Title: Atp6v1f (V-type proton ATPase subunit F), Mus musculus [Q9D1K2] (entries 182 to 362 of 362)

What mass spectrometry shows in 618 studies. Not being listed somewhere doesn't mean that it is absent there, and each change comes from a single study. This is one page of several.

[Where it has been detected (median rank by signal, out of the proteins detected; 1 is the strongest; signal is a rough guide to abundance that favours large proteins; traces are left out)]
Ba/F3 cells [#2100 of 4900 (3 studies, 1900 to 3000)]
embryo head [#2600 of 7400 (1 study)]
mammary tumor cells [#1600 of 2700 (1 study)]
MH22a cells [#2400 of 6300 (1 study)]
intestinal organoids [#2100 of 4600 (3 studies, 1800 to 3200)]
activated B cells [#2700 of 7800 (2 studies, 2600 to 2900)]
jejunum [#2600 of 6700 (2 studies, 2000 to 3100)]
small intestine [#2400 of 6000 (2 studies, 2200 to 2700)]
circle of Willis [#2000 of 4000 (1 study)]
cortical cultures [#2000 of 4200 (1 study)]
soleus muscle [#1900 of 3800 (2 studies, 840 to 3000)]
intestinal epithelial cells [#2700 of 7300 (1 study)]
AML12 cells [#2000 of 4100 (3 studies, 1600 to 3000)]
lens fiber cells [#1500 of 2300 (1 study)]
C2C12 cells [#2500 of 6100 (2 studies, 1900 to 3100)]
embryonic fibroblasts [#2300 of 5000 (17 studies, middle half 1900 to 2800)]
calvarial osteoblasts [#2200 of 4800 (1 study)]
spinal cord stem cell cultures [#2900 of 7700 (1 study)]
ovary [#2900 of 7900 (1 study)]
retinal progenitor cells [#2300 of 4700 (1 study)]
leukemia stem cells [#2600 of 6100 (2 studies, 1500 to 3600)]
late 2-cell embryo [#2400 of 5200 (2 studies, 1300 to 3500)]
mIMCD3 cells [#2500 of 5400 (1 study)]
B16 cells [#2500 of 5600 (1 study)]
MutuDC cells [#2700 of 6400 (1 study)]
Hepa 1-6 cells [#2700 of 6100 (2 studies, 2300 to 3000)]
submandibular gland [#2100 of 3900 (1 study)]
spleen T cells [#2000 of 3300 (1 study)]
aorta [#2200 of 4200 (2 studies, 1600 to 2800)]
lung fibroblasts [#2900 of 7100 (1 study)]
back skin [#2100 of 3600 (1 study)]
spermatogonia [#3000 of 7300 (1 study)]
peritoneal mast cells [#2400 of 4700 (1 study)]
skin fibroblasts [#2600 of 5400 (1 study)]
gastrocnemius muscle [#2100 of 3400 (4 studies, 840 to 3100)]
bone marrow monocytes [#2300 of 4100 (1 study)]
left ventricle [#2500 of 4900 (4 studies, 2100 to 2700)]
pancreatic epithelial cells [#2600 of 5400 (1 study)]
activated splenocytes [#2600 of 5000 (1 study)]
ML-1 cells [#3000 of 7000 (1 study)]
right ventricle [#2500 of 4900 (3 studies, 2200 to 2700)]
gastruloids [#2600 of 5000 (1 study)]
fibroblasts [#3200 of 7900 (1 study)]
cortical cultures (Mus musculus with Human alphaherpesvirus 1) [#2300 of 4100 (1 study)]
cortical neurons (Mus musculus with West Nile virus) [#2500 of 4800 (1 study)]
kidney glomerulus [#3500 of 8800 (1 study)]
Th17 cells [#2900 of 6000 (1 study)]
cortical astrocytes [#3100 of 6500 (1 study)]
Th2 cells [#3300 of 7200 (1 study)]
E0771 cells [#3000 of 6000 (1 study)]
somites [#3400 of 7500 (1 study)]
heart [#2800 of 5100 (10 studies, middle half 2100 to 3300)]
blastocyst [#2600 of 4400 (3 studies, 1800 to 3000)]
left atrium [#2900 of 5500 (1 study)]
LM3 cells [#3000 of 5800 (1 study)]
cardiac outflow tract [#3200 of 6200 (1 study)]
NCU10K cells [#2400 of 3600 (1 study)]
kidney medullary cells [#2600 of 4200 (1 study)]
head [#3100 of 5800 (1 study)]
anterior presomitic mesoderm [#3500 of 7500 (1 study)]
forepaw [#2400 of 3500 (1 study)]
primary myoblasts [#2600 of 4100 (1 study)]
muscle stem cells [#3100 of 5800 (2 studies, 3100 to 3200)]
J774A.1 cells [#3200 of 5900 (1 study)]
hepatoma cells [#3900 of 8600 (1 study)]
NIH-3T3 cells [#2900 of 4900 (5 studies, 1300 to 3400)]
preMegE bone marrow progenitors [#2700 of 4200 (1 study)]
bone marrow pro/pre-B cells [#2800 of 4200 (1 study)]
preCFU-E bone marrow progenitors [#2900 of 4400 (1 study)]
diaphragm [#3400 of 6100 (1 study)]
heart left ventricle [#2800 of 4200 (1 study)]
posterior presomitic mesoderm [#3800 of 7400 (1 study)]
B cells [#3500 of 6000 (3 studies, 2100 to 3500)]
cytotoxic T cells [#3700 of 6600 (5 studies, 2500 to 3900)]
lymph node T cells [#3900 of 7000 (1 study)]
right atrium [#3500 of 5500 (1 study)]
visceral adipose tissue [#5900 of 8700 (1 study)]

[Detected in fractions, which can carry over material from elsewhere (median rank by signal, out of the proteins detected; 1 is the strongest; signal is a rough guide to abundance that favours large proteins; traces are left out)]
kidney, nuclear extract [#170 of 7200 (1 study)]
cortical neuron neurites, neurites [#150 of 4500 (1 study)]
inferior colliculus, synaptosome-enriched P2 fraction [#330 of 4700 (1 study)]
cortical neuron soma, soma [#370 of 5800 (1 study)]
striatum, synaptosomes [#460 of 7800 (1 study)]
brain, extracellular vesicles [#320 of 3700 (1 study)]
RAW264.7 cells, phagosomes [#300 of 2800 (1 study)]
retina, membranes [#380 of 4200 (1 study)]
striatum, synaptic membranes [#300 of 2400 (1 study)]
brain, mitochondria [#350 of 3100 (1 study)]
striatum, extracellular vesicles [#180 of 790 (1 study)]
cortical neurons, membranes [#310 of 2100 (1 study)]
gonadal white adipocytes, culture medium [#590 of 6900 (1 study)]
hippocampus, synaptosomes [#510 of 4000 (4 studies, 370 to 1200)]
RAW264.7 cells, extracellular vesicles [#250 of 930 (1 study)]
cortical neurons, axons [#290 of 1100 (1 study)]
brain, synaptic vesicles [#490 of 3100 (1 study)]
spinal cord, insoluble fraction [#600 of 3800 (1 study)]
cerebellar neurons, axons [#330 of 1100 (1 study)]
hippocampus, soluble fraction [#410 of 1500 (1 study)]
brain, synaptoneurosomes [#700 of 4300 (1 study)]
kidney, integral membranes [#450 of 1700 (1 study)]
brain, synaptosomes [#480 of 1800 (1 study)]
synaptosomes [#630 of 3000 (1 study)]
brain, membranes [#740 of 4000 (2 studies, 320 to 1200)]
bone marrow, cytoplasm [#1200 of 7300 (1 study)]
MH-S cells, extracellular vesicles [#920 of 4300 (1 study)]
hippocampus, P2 membrane fraction [#780 of 2900 (1 study)]
hippocampus, cytosol [#1300 of 7800 (1 study)]
J774 macrophages, light membranes [#860 of 3100 (1 study)]
frontal cortex, synaptosomes [#820 of 2800 (1 study)]
cerebral cortex, synaptosomes [#1400 of 8100 (1 study)]
lung, nuclear extract [#1400 of 7400 (1 study)]
cerebral cortex, cytosol [#1500 of 8200 (1 study)]
GT1-7 cells, light organelle pellet [#1000 of 3500 (1 study)]
bone marrow neutrophils, neutrophil extracellular traps [#1300 of 4600 (1 study)]
cerebral cortex, synaptoneurosomes [#1600 of 5500 (2 studies, 660 to 2500)]
embryonic stem cells, nucleus [#1900 of 6700 (1 study)]
brain microvessels, microvascular fragments [#2600 of 9100 (1 study)]

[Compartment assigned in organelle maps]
endoplasmic reticulum (UniProt gives cytoplasmic vesicle and secretory vesicle) [cortical neurons]

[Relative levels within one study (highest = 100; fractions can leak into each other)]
kidney 100, thymus 87, lung 85, spleen 49
4-cell embryo 100, late 2-cell embryo 96, MII oocytes 91, late 1-cell embryo 80, down to blastocyst 34
BV-2 cells 100, microglia 9, cultured microglia 2
brain 100, kidney 83, liver 33
kidney 100, brain 92, subcutaneous white adipose tissue 19, gonadal adipose tissue 17, down to spleen 5
dorsal spinal cord 100, sciatic nerve 26, dorsal root ganglion 23, paw skin 14
fractions of neural stem cells: cytosol 100, whole 68, nucleus 23
fractions of 4T1 cells: 2800 g pellet 100, large extracellular vesicles 73, blebbisomes 69, small extracellular vesicles 28, down to motile vesicles 28

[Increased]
secreted proteins in concentrated culture supernatant of mouse 9091 pancreatic cancer cells; trametinib plus nintedanib (7 days) vs untreated: 2.5x (n=3)
primary B cells from mouse lymph nodes; activated vs naive: 4.3x (n=3)
B cells purified from lymph nodes of adult C57BL/6 mice; anti-IgM + anti-CD40 (40 h) vs naive: 1.6x (n=3)
B cells purified from lymph nodes of adult C57BL/6 mice; anti-IgM + anti-CD40 + IL-4 (40 h) vs naive: 1.6x (n=3)
single pre-implantation mouse embryos; CPT1 inhibitor vs none, both under mTOR inhibitor for 5 days: 1.5x (n=4)
brain of C57BL/6J mice; 4 weeks vs 1 week of age: 2.1x (n=9)
mouse embryonic fibroblasts and early iPSC colonies during reprogramming with Yamanaka factors; CYLD-deficient vs wild-type, day 3 of reprogramming: 1.9x (n=3)
cultured early preimplantation embryos of mice; cycloheximide (12 h) vs untreated (12 h): 1.8x (n=2)
epididymal visceral white adipose tissue of mice; 8 weeks high-fat diet vs 8 weeks regular chow: 2.3x (n=5)
epididymal visceral white adipose tissue of mice; 4 weeks high-fat diet then 4 weeks chow vs 8 weeks regular chow: 2.2x (n=5)
neutrophils differentiated from mouse Hoxb8 cells for 4 days vs mouse Hoxb8 cell-derived progenitors, before differentiation; day 4 neutrophils vs day 0 progenitors, control cells: 1.6x (n=3)
inguinal white adipose tissue of adult male C57BL/6J mice; high-fat diet-induced obesity vs chow-fed control: 1.6x (n=5)
kidney of C57BL/6J mice; 4 weeks vs 1 week of age: 2.2x (n=10)
Slc33a1 knockout KPK mouse lung cancer cells; Slc33a1 knockout with empty vector vs Slc33a1 cDNA add-back: 1.3x (n=3)
liver of mice; liver-specific Lonp1 knockout vs wild type: 1.7x (n=3)
lungs of adult mice with doxycycline-inducible Nedd4-2 deletion in lung epithelial cells and littermate controls; Nedd4-2 conditional knockout vs control, both on vehicle food: 2x (n=8)
cultured primary mouse mast cells; IL-4 and IL-33 vs untreated: 1.6x (n=4)
oocytes isolated from mouse ovaries; postnatal day 15 vs day 10: 2x (n=6)
tibialis anterior skeletal muscle of adult mice; p300/CBP double knockout (day 3) vs wild type: 1.4x (n=3)
tibialis anterior skeletal muscle of adult mice; p300/CBP double knockout (day 5) vs wild type: 1.6x (n=3)
subcutaneous white adipose tissue of male C57BL/6J mice; cold (5 °C) vs thermoneutral (30 °C), 3 weeks: 1.7x (n=5)

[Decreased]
primary B cells from mouse lymph nodes, activated in culture; LPS + IL-4 stimulation vs naive: 4.1x (n=3)
CD19+ B cells sorted from lymph nodes of adult C57BL/6 mice; LPS and IL-4 (24 h) vs naive: 3.6x (n=3)
blastocysts from C57BL/6J female x PWK/PhJ male mice, cultured in vitro from 8-cell embryos vs full-grown oocytes of C57BL/6J female mice; blastocyst vs full-grown oocyte: 3.1x (n=2)
cortical membrane fraction of female B6C3F1/J mice, reconstituted in peptidiscs; APP transgenic vs wild type, both vehicle-treated: 1.6x (n=3)
EpCAM+ colonic epithelial cells sorted from distal colon of C57BL/6 mice; wild-type C. rodentium-attached cells (6 dpi) vs uninfected: 1.3x (n=3)
mouse embryonic fibroblasts and early iPSC colonies during reprogramming with Yamanaka factors; day 3 vs day 0 of reprogramming, CYLD-deficient: 1.6x (n=3)
mouse E14Tg2a embryonic stem cells; serum/LIF steady state vs 2iL ground state: 1.7x (n=3)
mouse E14Tg2a embryonic stem cells; 2iL to serum/LIF for 3 days vs 2iL: 1.7x (n=3)
mouse EPP2 pancreatic cancer cells with doxycycline-induced Cas9; Elp3 knockout vs control, both DMSO: 1.5x (n=5)
kidney of adult mice; unilateral ureteral obstruction vs sham operation: 3x (n=5)
oocyte-like cells (mini-oocytes) induced in culture from mouse embryonic stem cells vs fully grown oocytes collected from ovaries of mice; 4F mini-oocytes (day 21) vs in vivo fully grown oocytes: 1.7x (n=3)
oocyte-like cells (mini-oocytes) induced in culture from mouse embryonic stem cells vs fully grown oocytes collected from ovaries of mice; 8F mini-oocytes (day 21) vs in vivo fully grown oocytes: 2.1x (n=3)
primary hepatocytes isolated from liver of adult male C57BL/6NTac mice and 2D-cultured vs liver of adult male C57BL/6NTac mice; 24 h 2D culture of primary hepatocytes vs whole liver: 5.1x (n=8)
splenic B cells from adult C57BL/6J mice; fluvastatin pre-treatment vs none, both LPS + IL-4 in cholesterol-free medium: 2.6x (n=4)
synaptic membrane fraction from striatum of mice; glutamatergic neuron-specific Fbxo7 knockout vs wild type: 2.1x (n=3)

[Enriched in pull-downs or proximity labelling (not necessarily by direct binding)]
anti-HA pull-downs from SV40-immortalized mouse embryonic fibroblasts; HA-ATP6V1B2 pull-down vs empty vector control: 7x (n=4)
anti-HA pull-downs from homozygous VPS35 D620N knock-in mouse embryonic fibroblasts; LysoTag lysosome IP vs mock IP: 8.2x (n=6)
anti-HA lysosome immunoprecipitates from mouse Neuro-2a neuroblastoma cells; TMEM192-3xHA anti-HA LysoIP vs untagged background, cells without human APOE: 12x (n=3)
anti-HA lysosome immunoprecipitates from mouse Neuro-2a neuroblastoma cells; TMEM192-3xHA anti-HA LysoIP vs untagged background, cells expressing human APOE3: 24x (n=3)
anti-HA lysosome immunoprecipitates from mouse Neuro-2a neuroblastoma cells; TMEM192-3xHA anti-HA LysoIP vs untagged background, cells expressing human APOE4: 20x (n=3)
streptavidin pull-downs from mouse P19 cells expressing gamma1-COP-ultraID vs streptavidin pull-downs from mouse P19 cells expressing ultraID-Ago2; gamma1-COP-ultraID pull-down vs Ago2-ultraID pull-down, mock-treated: 3.6x (n=3)

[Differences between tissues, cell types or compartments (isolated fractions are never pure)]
extracellular vesicles from mouse 4T1 breast cancer cells; MoVes vs large EVs: 2.6x lower (n=3)
Mus musculus brain; MDVs vs parental mitochondria, PINK1 wild-type: 4.4x higher (n=3)
Mus musculus brain; MDVs vs parental mitochondria, PINK1 knockout: 5.4x higher (n=3)
Mus musculus; brain capillary fraction vs whole brain lysate: 3.4x lower (n=4)
Mus musculus; isolated brain endothelial cells vs full brain tissue: 5.3x lower (n=4)
Mus musculus; dorsal spinal cord vs dorsal root ganglia: 4.5x higher (n=6)
Mus musculus nuclear extract; kidney vs liver, ZT4: 19x higher (n=3)
Mus musculus nuclear extract; kidney vs liver, ZT7: 19x higher (n=3)
Mus musculus nuclear extract; kidney vs liver, ZT10: 9.5x higher (n=3)
Mus musculus; liver vs brain: 3.1x lower (n=2)
Mus musculus nuclear extract; lung vs liver, ZT7: 2.2x higher (n=3)
mouse neural stem cells; nucleus vs whole cell input: 2.9x lower (n=4)
mouse neural stem cells; nucleus vs cytosol: 4.4x lower (n=4)
Mus musculus; thymus vs spleen: 1.5x higher (n=3)